== OGDHL – 2-oxoglutarate dehydrogenase-like, mitochondrial in Homo sapiens ==

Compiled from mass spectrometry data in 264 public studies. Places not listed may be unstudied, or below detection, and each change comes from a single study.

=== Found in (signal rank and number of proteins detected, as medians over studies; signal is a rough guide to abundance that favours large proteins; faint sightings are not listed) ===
* kidney tubulointerstitium | rank 240 of 6800 (1 study)
* premotor cortex | rank 230 of 3700 (1 study)
* kidney cortex | rank 270 of 4600 (2 studies, 210 to 320)
* interventricular septum | rank 310 of 5400 (1 study)
* kidney tubules | rank 420 of 5000 (1 study)
* CHLA-266 cells | rank 330 of 2700 (1 study)
* prefrontal cortex | rank 460 of 5000 (2 studies, 410 to 510)
* entorhinal cortex | rank 510 of 4800 (1 study)
* perirhinal cortex | rank 520 of 4900 (1 study)
* Purkinje cells | rank 440 of 3400 (1 study)
* kidney | rank 420 of 3000 (9 studies, middle half 340 to 670)
* CA1 region of hippocampus | rank 580 of 5300 (1 study)
* white matter | rank 510 of 3600 (3 studies, 360 to 1400)
* temporal cortex | rank 610 of 4800 (2 studies, 230 to 1000)
* thyroid | rank 440 of 2100 (2 studies, 390 to 490)
* substantia nigra | rank 690 of 4800 (3 studies, 370 to 1100)
* cerebral cortex | rank 750 of 5500 (5 studies, 570 to 890)
* cerebellum | rank 640 of 3700 (5 studies, 300 to 1600)
* cerebral organoids | rank 870 of 6100 (3 studies, 320 to 5400)
* choroid plexus organoids | rank 890 of 6300 (1 study)
* occipital cortex | rank 770 of 3800 (1 study)
* hippocampus | rank 800 of 4100 (4 studies, 600 to 1000)
* Mast97 cells | rank 1200 of 8700 (1 study)
* brainstem | rank 820 of 4000 (1 study)
* BT12 cells | rank 640 of 2400 (1 study)
* parietal cortex | rank 830 of 3700 (1 study)
* tubulointerstitium | rank 490 of 1300 (1 study)
* pancreatic β-like cell spheroids | rank 670 of 2400 (1 study)
* KCNR cells | rank 1300 of 8700 (1 study)
* right atrium | rank 1000 of 5200 (2 studies, 900 to 1200)
* temporal lobe | rank 880 of 3800 (1 study)
* frontal cortex | rank 850 of 3500 (6 studies, 290 to 1100)
* primary hepatocytes | rank 1100 of 5400 (2 studies, 990 to 1100)
* sensorimotor cortex | rank 830 of 3200 (1 study)
* intestinal organoid monolayers (Homo sapiens with microbial community) | rank 1200 of 6300 (1 study)
* intestinal organoid monolayers | rank 1200 of 6300 (1 study)
* hippocampal graft (Homo sapiens with Mus musculus) | rank 1300 of 7600 (1 study)
* aortic smooth muscle cells | rank 1100 of 5300 (1 study)
* MAST109 cells | rank 1400 of 8700 (1 study)
* dorsolateral prefrontal cortex | rank 820 of 2800 (1 study)
* hepatocytes | rank 920 of 3500 (7 studies, 470 to 1300)
* liver spheroids | rank 1000 of 3700 (2 studies, 780 to 1200)
* paraganglioma | rank 960 of 3500 (1 study)
* placenta | rank 830 of 2500 (1 study)
* brain | rank 1100 of 4500 (4 studies, 540 to 1700)
* medulla oblongata | rank 920 of 2900 (1 study)
* liver | rank 1200 of 4700 (20 studies, middle half 1000 to 1500)
* induced hepatocytes | rank 1300 of 5900 (1 study)
* left atrium | rank 1300 of 5300 (1 study)
* middle temporal gyrus | rank 1000 of 3200 (1 study)
* appendix | rank 810 of 2000 (1 study)
* adrenal gland | rank 1100 of 3600 (1 study)
* UPMM2 cells | rank 1000 of 3000 (1 study)
* hepatocyte spheroids | rank 1100 of 3200 (3 studies, 1000 to 1400)
* retinal pigment epithelium | rank 1600 of 7100 (1 study)
* oocytes | rank 840 of 1900 (1 study)
* motor cortex | rank 1100 of 3000 (1 study)
* TT cells | rank 1800 of 8100 (1 study)
* retina | rank 1300 of 4100 (2 studies, 980 to 1700)
* 2-cell embryo | rank 1700 of 6100 (1 study)
* blood platelets | rank 1400 of 4100 (1 study)
* amygdala | rank 900 of 1700 (1 study)
* seminal vesicle | rank 940 of 1800 (1 study)
* prostate | rank 1100 of 2500 (1 study)
* tonsil | rank 1100 of 2200 (1 study)
* ovary | rank 1100 of 2300 (1 study)
* bile duct | rank 1600 of 4600 (1 study)
* olfactory bulb | rank 1300 of 3000 (2 studies, 1200 to 1300)
* endometrium | rank 1500 of 4000 (1 study)
* germinal vesicle oocytes | rank 1800 of 6000 (1 study)
* heart left ventricle | rank 1800 of 5500 (3 studies, 640 to 3200)
* BE(2)-C cells | rank 2100 of 7400 (1 study)
* pancreatic islets | rank 2100 of 6900 (1 study)
* pancreatic neuroendocrine neoplasm | rank 2100 of 7000 (1 study)
* iPSC-derived cortical neurons | rank 1700 of 4600 (1 study)
* pheochromocytoma cells | rank 1500 of 3600 (1 study)
* cardiac organoids | rank 2200 of 6600 (1 study)
* cerebellar cortex | rank 1000 of 1500 (1 study)
* metastatic pancreatic ductal adenocarcinoma tumor | rank 2200 of 7000 (1 study)
* left ventricle | rank 1900 of 5000 (5 studies, 1500 to 2500)
* anus | rank 1400 of 2600 (1 study)
* blastocyst | rank 2100 of 5800 (1 study)
* UPMM3 cells | rank 1600 of 3200 (1 study)
* HepaRG cells | rank 1400 of 2400 (1 study)
* iPSC-derived astrocytes | rank 2300 of 6000 (2 studies, 2100 to 2500)
* craniopharyngioma | rank 1900 of 3600 (1 study)
* dentate gyrus | rank 2200 of 4900 (1 study)
* Ishikawa cells | rank 2400 of 5400 (2 studies, 1900 to 3000)
* prostate cancer organoids | rank 2800 of 7100 (1 study)
* right atrial appendage | rank 2200 of 3900 (1 study)
* SK-N-BE(2) cells | rank 3000 of 7600 (1 study)
* left ventricle myocardium | rank 1800 of 2700 (2 studies, 1800 to 1900)
* pancreatic cancer cells | rank 2700 of 5900 (2 studies, 2100 to 3300)
* MEL202 R625G-DEG cells | rank 3200 of 7900 (1 study)
* heart | rank 2400 of 4400 (3 studies, 200 to 2700)
* D283 Med cells | rank 3600 of 9600 (1 study)
* endothelial colony forming cells | rank 3400 of 8300 (1 study)
* HMy2.C1R cells | rank 3300 of 7700 (1 study)
* NCI-H660 cells | rank 3600 of 9500 (1 study)
* bronchial epithelial cells | rank 2300 of 3700 (1 study)
* SW1463 cells | rank 3500 of 8600 (1 study)
* HK-2 cells | rank 2600 of 4600 (2 studies, 2200 to 3000)
* pluripotent stem cells | rank 2900 of 5600 (1 study)
* renal proximal tubular epithelial cells (Homo sapiens with BK polyomavirus) | rank 3200 of 6400 (1 study)
* renal proximal tubular epithelial cells | rank 3200 of 6400 (1 study)
* SH-SY5Y cells | rank 3700 of 8400 (5 studies, 1200 to 4900)
* HAP1 cells | rank 3700 of 8600 (3 studies, 3600 to 6000)
* Caco-2 cells | rank 3000 of 5200 (3 studies, 1900 to 4400)
* thyroid gland | rank 2600 of 4000 (1 study)
* HepG2 cells | rank 3600 of 7500 (4 studies, 1300 to 5500)
* NB1 cells | rank 3900 of 8300 (2 studies, 2400 to 5300)
* patient-derived glioblastoma cells | rank 2700 of 4100 (1 study)
* iPSC-derived neurons | rank 3800 of 7600 (2 studies, 3500 to 4100)
* embryoid bodies | rank 4300 of 9500 (1 study)
* VCaP cells | rank 3700 of 7100 (1 study)
* U2OS cells | rank 3700 of 6700 (9 studies, middle half 3100 to 4100)
* LNCaP cells | rank 3500 of 6300 (1 study)
* astrocytes (Homo sapiens with Human immunodeficiency virus 1 with Severe acute respiratory syndrome coronavirus 2) | rank 3300 of 5600 (1 study)
* Caco-2 cells (Homo sapiens with Severe acute respiratory syndrome coronavirus 2) | rank 3100 of 4700 (2 studies, 2900 to 3200)
* ovarian clear cell carcinoma cells | rank 3500 of 6100 (1 study)
* QBI-293 cells | rank 3800 of 7000 (1 study)
* iPSC-derived cardiomyocytes | rank 4200 of 8500 (2 studies, 3800 to 4600)
* OVCAR-3 cells | rank 4300 of 8700 (2 studies, 2600 to 6000)
* MelJuSo cells | rank 3800 of 6700 (1 study)
* myocardium | rank 3700 of 6000 (1 study)
* midbrain organoids | rank 3800 of 6300 (1 study)
* low-grade serous ovarian carcinoma cell lines | rank 3500 of 5500 (1 study)
* astrocytes (Homo sapiens with Severe acute respiratory syndrome coronavirus 2) | rank 3600 of 5600 (1 study)
* PEO1 cells | rank 3800 of 6300 (1 study)
* brain organoids (Homo sapiens with Oropouche virus) | rank 3500 of 5200 (1 study)
* glioblastoma | rank 3800 of 6200 (2 studies, 1400 to 6200)
* KYSE-270 cells | rank 4500 of 8300 (1 study)
* liver metastasis | rank 4300 of 7000 (1 study)
* cortical organoids | rank 4100 of 6100 (1 study)
* iPSC-derived retinal pigment epithelium | rank 4700 of 7600 (1 study)
* proximal tubular epithelial cells | rank 4400 of 6400 (1 study)
* induced pluripotent stem cells | rank 4900 of 8000 (5 studies, 1600 to 5500)
* LP-1 cells | rank 5000 of 8100 (1 study)
* COR-L24 cells | rank 5100 of 8500 (1 study)
* KBM-7 cells | rank 4900 of 7500 (1 study)
* HCT116 cells | rank 4700 of 6700 (3 studies, 3100 to 5100)
* OPM-2 cells | rank 5200 of 8100 (1 study)
* Merkel cell carcinoma xenograft tumor (Homo sapiens with Mus musculus) | rank 6000 of 11000 (1 study)
* MCF-7 cells | rank 5100 of 7700 (2 studies, 4700 to 5600)
* embryonic stem cells | rank 5000 of 7200 (3 studies, 4700 to 6500)
* cancer cell lines | rank 5000 of 7300 (1 study)
* ovarian tumor | rank 5300 of 8100 (2 studies, 4900 to 5800)
* prostate cancer cells | rank 6200 of 9600 (1 study)
* trophectoderm-like cells | rank 6000 of 8600 (1 study)
* colorectal tumor | rank 6800 of 10000 (1 study)
* HEK293T cells | rank 6700 of 9600 (3 studies, 2800 to 6900)

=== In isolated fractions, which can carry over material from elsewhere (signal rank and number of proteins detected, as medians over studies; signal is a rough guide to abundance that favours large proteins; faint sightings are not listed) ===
* angular gyrus, sarkosyl-insoluble fraction | rank 110 of 7500 (1 study)
* brain, sarkosyl-insoluble fraction | rank 80 of 2500 (1 study)
* cerebral cortex, insoluble fraction | rank 130 of 1200 (1 study)
* cerebral cortex, sarkosyl-insoluble fraction | rank 160 of 1800 (1 study)
* frontal cortex, extracellular matrix | rank 120 of 900 (1 study)
* cerebral cortex, synaptoneurosomes | rank 420 of 5400 (1 study)
* liver, low-speed pellet | rank 370 of 3600 (1 study)
* angular gyrus, Sarkosyl-soluble fraction | rank 400 of 4000 (1 study)
* retinal pigment epithelium, mitochondria-enriched fraction | rank 410 of 4100 (1 study)
* substantia nigra, synaptosomes | rank 220 of 1100 (1 study)
* retina, RIPA buffer extract | rank 700 of 4600 (1 study)
* brain white matter, myelin | rank 710 of 4600 (1 study)
* spinal cord, synaptoneurosomes | rank 810 of 5500 (1 study)
* liver, microsomes | rank 710 of 3800 (1 study)
* SH-SY5Y cells, mitochondria | rank 650 of 3000 (1 study)
* kidney tubulointerstitium, cellular fraction | rank 570 of 2000 (1 study)
* glomerulus, cellular fraction | rank 650 of 2300 (1 study)
* retina, lysis buffer extract | rank 930 of 4400 (1 study)

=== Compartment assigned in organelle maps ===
* mitochondrion | U2OS cells, Flp-In 293 cells, HEK293 cells, iNeurons

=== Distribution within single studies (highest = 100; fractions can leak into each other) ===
* biliary tract cancer cell lines 100, autonomic ganglia cancer cell lines 44, ovary cancer cell lines 35, upper aerodigestive tract cancer cell lines 34, down to haematopoietic and lymphoid cancer cell lines 16
* SK-BR-3 cells 100, HCC1569 cells 37, BT-549 cells 34, HCC1937 cells 29, down to HCC70 cells 17
* CAL-51 cells 100, MDA-MB-157 cells 80, T47D cells 61, SUM149PT cells 46, down to HCC38 cells 28
* HCC1599 cells 100, SUM185PE cells 45, BT-549 cells 34, HCC1937 cells 25, down to MDA-MB-231 cells 19
* hepatocytes 100, Kupffer cells 24
* SK-MEL-1 cells 100, RPMI-7951 cells 30, G-361 cells 23, SH-4 cells 14, down to A375 cells 7
* CCRF-HSB-2 cells 100, CCRF-CEM cells 82, MOLT-13 cells 82, COG-LL-317 cells 54, down to COG-LL-319h cells 5
* TT cells 100, KYSE-270 cells 17, COR-L24 cells 14
* fractions of HEK293T cells: whole 100, REEP5-positive ER membrane vesicles 51, microsomes 47
* fractions of HEK293T cells: whole 100, microsomes 35, SEC61b-positive ER membrane vesicles 32

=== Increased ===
* primary human brain astrocytes cultured from healthy cortical tissue; HIV-1 and SARS-CoV-2 co-infection vs mock: 1.8-fold (n=3)
* cultured human cells (FamB set); Torin vs DMSO: 1.3-fold (n=4)
* laser-microdissected epithelial cells from human fallopian tube lesions and high-grade serous carcinoma; STIL vs FOXJ1-negative epithelium: 1.6-fold (n=8)
* human GSC456 glioblastoma stem cells; YRDC knockdown vs control knockdown, both in high threonine medium: 1.4-fold (n=4)
* human HCC827 lung adenocarcinoma cells; gefitinib-resistant HCC827/GR vs parental HCC827: 6.5-fold (n=3)
* human HCCLM3 hepatocellular carcinoma cells; TGFB1 (10 ng/mL, 48 h) vs untreated: 14-fold (n=3)
* human HMC3 microglial cells; narciclasine (24 h) vs DMSO: 1.9-fold (n=3)
* human iPSC-derived NGN2-induced glial-free excitatory neurons (igNeurons) differentiated from iPSCs; day 15 vs day 9 of differentiation: 2.8-fold (n=3)
* human iPSC-derived NGN2-induced glial-free excitatory neurons (igNeurons) differentiated from iPSCs; day 40 neurons vs undifferentiated iPSCs: 12-fold (n=3)
* human iPSC-derived cardiomyocytes; day 60 vs day 5 of maturation, wild type: 7-fold (n=3)
* human iPSC-derived cardiomyocytes; day 60 vs day 5 of maturation, cTnC D65A mutant: 31-fold (n=3)
* human KOLF2.1J iPSCs differentiated into neurons in culture; day 21 of neuronal differentiation vs undifferentiated iPSCs: 2.3-fold (n=5)
* human KOLF2.1J iPSCs differentiated into neurons in culture; day 28 of neuronal differentiation vs undifferentiated iPSCs: 2.5-fold (n=5)
* adjacent non-tumour kidney tissue from patients with chromophobe renal cell carcinoma; chromophobe renal cell carcinoma tumour vs adjacent healthy kidney tissue: 1.9-fold (n=10)
* left ventricular myocardial tissue of human adults; aortic valve stenosis vs mitral valve regurgitation: 2.5-fold (n=17)
* RIPA-insoluble protein fraction of human liver tissue; severe alcohol-related hepatitis vs alcohol-related cirrhosis: 1.7-fold (n=11)
* early-stage non-small cell lung cancer tumours; large cell neuroendocrine carcinoma vs adenocarcinoma: 2-fold (n=10)
* human MDA-MB-231 triple-negative breast cancer cells; cisplatin-resistant vs cisplatin-sensitive: 1.5-fold (n=3)
* human MDA-MB-468 breast cancer cells; CD44 siRNA knockdown vs control: 1.6-fold (n=3)
* human NB1 neuroblastoma cells; ALKAL2 with lorlatinib vs ALKAL2 alone, 24 h: 1.5-fold (n=2)
* human high-grade serous ovarian cancer cells; MEK inhibitor (72 h) vs DMSO: 1.6-fold (n=3)
* human PaTu-8988T pancreatic cancer cells; 5 uM brequinar (24 h) vs DMSO: 1.5-fold (n=3)
* human ReNcell neural stem cells differentiated into neurons; day 18 vs day 0 of neuronal induction, 2D culture: 1.7-fold (n=2)
* human ReNcell neural stem cells differentiated into neurons; day 18 vs day 0 of neuronal induction, 3D culture: 1.6-fold (n=2)
* right ventricular myocardium of human hearts; HFrEF with right ventricular dysfunction vs non-failing donor hearts: 3.5-fold (n=10)
* human SH-SY5Y neuroblastoma cells; heterozygous USP7 knockout vs wild type, undifferentiated: 1.8-fold (n=3)
* human SH-SY5Y neuroblastoma cells; retinoic acid in 10% FBS for 6 days vs undifferentiated: 3.3-fold (n=3)
* human SH-SY5Y neuroblastoma cells; retinoic acid then retinoic acid plus TPA in 10% FBS for 6 days vs undifferentiated: 3.4-fold (n=3)
* human SH-SY5Y neuroblastoma cells; retinoic acid in 3% FBS for 6 days vs undifferentiated: 2.4-fold (n=3)
* human SH-SY5Y neuroblastoma cells; retinoic acid then retinoic acid plus TPA in 3% FBS for 6 days vs undifferentiated: 3-fold (n=3)

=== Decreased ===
* human 22Rv1 prostate cancer cells vs human RWPE-1 benign prostate epithelial cells; 22Rv1 prostate cancer cells vs benign RWPE-1 cells, both in MEM: 2.2-fold (n=3)
* brain tissue from human donors; c9+FTLD-TDP vs healthy control: 3.6-fold (n=10)
* cultured human cells; covalent PIN1 inhibitor CL71 vs DMSO: 1.4-fold (n=2)
* cultured human cells; covalent PIN1 inhibitor CL74 vs DMSO: 1.3-fold (n=2)
* frontal cortex tissue homogenates from human donors; cerebral amyloid angiopathy vs non-demented controls (Braak 0-3): 2.3-fold (n=5)
* human HCT116 colorectal cancer cells; BRG1 knockout after 8 months vs early time point: 1.9-fold (n=2)
* mitoplasts from human HEK293 cells; ATPAF1, ATPAF2 and FMC1 triple knockout vs wild type: 2.8-fold (n=2)
* human HEK293T cells; MLN4924 (2 µM, 24 h) vs DMSO: 1.6-fold (n=3)
* human HEK293T cells; chronic heat stress 39 °C for 1 day vs 37 °C, wild type: 2.9-fold (n=3)
* human HEK293T cells; chronic heat stress 39 °C for 1 day vs 37 °C, Hsp90α knockout: 1.9-fold (n=3)
* human HEK293T cells; chronic heat stress 39 °C for 4 days vs 37 °C, Hsp90α knockout: 2.3-fold (n=3)
* human HepG2 cells; PRMT6 knockout vs none, both in JMJD5 knockout cells: 1.7-fold (n=3)
* H9 human embryonic stem cells differentiating into induced neurons by NGN2 induction; day 2 vs day 0 of neuronal differentiation: 1.4-fold (n=2)
* H9 human embryonic stem cells differentiating into induced neurons by NGN2 induction; day 4 vs day 0 of neuronal differentiation: 2.2-fold (n=2)
* H9 human embryonic stem cells differentiating into induced neurons by NGN2 induction; day 6 vs day 0 of neuronal differentiation: 3.6-fold (n=2)
* H9 human embryonic stem cells differentiating into induced neurons by NGN2 induction; day 8 vs day 0 of neuronal differentiation: 3.8-fold (n=2); this study has 2 more such comparisons
* human iPSC-derived cells carrying doxycycline-inducible NGN2, cultured feeder-free; day 7 of neuronal induction vs undifferentiated iPSCs: 2-fold (n=3)
* human iPSC-derived endothelial cells vs human induced pluripotent stem cells; iPSC-derived endothelial cells (day 21) vs undifferentiated iPSCs: quantified only in iPSC (n=3)
* human Ff-I01 iPSCs differentiated into hepatocyte-like cells in 2D culture; day 7 of differentiation vs day 0 iPSCs: 2.1-fold (n=3)
* human Ff-I01 iPSCs differentiated into hepatocyte-like cells in 2D culture; day 9 of differentiation vs day 0 iPSCs: 2.5-fold (n=3)
* human Ff-I01 iPSCs differentiated into hepatocyte-like cells in 2D culture; day 11 of differentiation vs day 0 iPSCs: 1.8-fold (n=3)
* primary human kidney proximal tubular epithelial cells (hTECs) expanded in culture; TGF-β for 48 h (samples labelled tgfb_1ug) vs untreated: 1.3-fold (n=3)
* primary human kidney proximal tubular epithelial cells (hTECs) expanded in culture; TGF-β for 48 h (samples labelled tgfb_2ug) vs untreated: 1.4-fold (n=3)
* liver tissue from patients with hepatocellular carcinoma; hepatocellular carcinoma tumor vs adjacent non-tumor tissue: 4.9-fold (n=124)
* formalin-fixed paraffin-embedded liver tissue from patients with hepatocellular carcinoma; lymphocyte-rich hepatocellular carcinoma vs adjacent normal tissue: 2.1-fold (n=13)
* immune cell-depleted cell pellets (tumor, hepatocyte and stromal cells) from liver tissue of patients with hepatocellular carcinoma; hepatocellular carcinoma tumor vs adjacent non-tumorous liver: 1.9-fold (n=29)
* human LNCaP prostate cancer cells vs human RWPE-1 benign prostate epithelial cells; LNCaP prostate cancer cells vs benign RWPE-1 cells, both in MEM: 1.6-fold (n=3)
* human MCF7 breast cancer cells; long-term estrogen-deprived (LTED) vs parental, both serum-starved and unstimulated: quantified only in parental 0 min (n=3)
* human MCF7 breast cancer cells; tamoxifen-resistant (TAMR) vs parental, both serum-starved and unstimulated: 5.4-fold (n=3)
* human MCF7 breast cancer cells; long-term estrogen-deprived (LTED) cells in their own estrogen-free medium vs parental cells in normal medium: quantified only in parental (n=3)
* human MCF7 breast cancer cells; tamoxifen-resistant (TAMR) cells with 4-hydroxytamoxifen vs parental cells in normal medium: 3-fold (n=3)
* human MCF7 breast cancer cells; long-term estrogen deprivation vs parental regular medium: 2.5-fold (n=3)
* human PC3 prostate cancer cells vs human RWPE-1 benign prostate epithelial cells; PC3 prostate cancer cells vs benign RWPE-1 cells, both in MEM: quantified only in RWPE-1 MEM (n=3)
* patient-derived organoids from metastatic prostate cancer (line B110L); olaparib plus abiraterone (24 h) vs untreated: 2.2-fold (n=2)
* patient-derived organoids from metastatic prostate cancer (line B110L); olaparib plus abiraterone vs olaparib alone (24 h): 1.9-fold (n=2)
* human induced pluripotent stem cell-derived retinal pigment epithelium monolayers; 48 h after enzymatic dissociation vs undissociated monolayer: 1.7-fold (n=3)
* in vitro differentiated human SGBS adipocytes; 10 µM TBBPA vs DMSO (8 days): 1.6-fold (n=4)
* in vitro differentiated human SGBS adipocytes; 10 µM TBBPS vs DMSO (8 days): 2.6-fold (n=4)
* in vitro differentiated human SGBS adipocytes; 10 µM TCBPA vs DMSO (8 days): 1.9-fold (n=4)
* in vitro differentiated human SGBS adipocytes; 10 µM TCBPS vs DMSO (8 days): 2.1-fold (n=4)

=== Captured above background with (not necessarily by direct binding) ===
* immunoprecipitates from human HCT116 cells; anti-HUWE1 pull-down vs IgG control, in parental cells: 2.2-fold (n=3)

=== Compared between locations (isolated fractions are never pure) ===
* extracellular vesicles isolated by density gradient from postmortem brain tissue of individuals with Alzheimer's disease; density fraction 7 (mitochondria-enriched EVs) vs fraction 4 (endo-lysosomal-enriched EVs): 3.3-fold higher (n=8)
* extracellular vesicles isolated by density gradient from postmortem brain tissue of individuals with Alzheimer's disease; density fraction 8 vs fraction 1: 12-fold higher (n=5)
* cortical brain tissue of healthy adult humans; isolated cerebral vessels vs bulk cortical tissue: 8-fold lower (n=4)
* human HEK293T cells expressing cleavable epitope-tagged REEP5; microsomes vs cell lysate: 2.2-fold lower (n=3)
* human HEK293T cells expressing cleavable epitope-tagged SEC61b; microsomes vs cell lysate: 2.9-fold lower (n=3)
* Homo sapiens; hepatic stellate cells vs hepatocytes: quantified only in Hepatocytes (n=3)
* Homo sapiens; liver sinusoidal endothelial cells vs hepatocytes: quantified only in Hepatocytes (n=3)
* Homo sapiens; islets vs exocrine tissue, non-pregnant: 3.8-fold higher (n=6)
* laser-microdissected formalin-fixed post-mortem human brain tissue; white matter vs cortex in control brain: 11-fold lower (n=3)